== Pseudomonas aeruginosa PA14_36200 Putative binding protein component of ABC transporter ==

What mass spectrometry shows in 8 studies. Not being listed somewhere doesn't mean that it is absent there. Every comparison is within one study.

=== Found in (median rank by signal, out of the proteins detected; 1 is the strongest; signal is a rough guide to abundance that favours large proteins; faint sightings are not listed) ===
- pellicle biofilm: no. 180 of 1800 (1 study)
- cultured cells: no. 1200 of 2500 (8 studies, middle half 580 to 1400)

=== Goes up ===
- Pseudomonas aeruginosa UCBPP-PA14 cells in MOPS minimal medium | nutrient-replete growth vs 48 h nitrogen starvation | 16-fold (n=4)

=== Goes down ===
- Pseudomonas aeruginosa UCBPP-PA14 cells in MOPS minimal medium | 24 h carbon starvation (after nitrogen starvation) vs 48 h nitrogen starvation | 5.1-fold (n=4)

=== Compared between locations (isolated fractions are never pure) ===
- Pseudomonas aeruginosa UCBPP-PA14 cells grown in minimal medium | polyphosphate granule-enriched pellet vs whole cell lysate | quantified only in Whole lysate (n=2)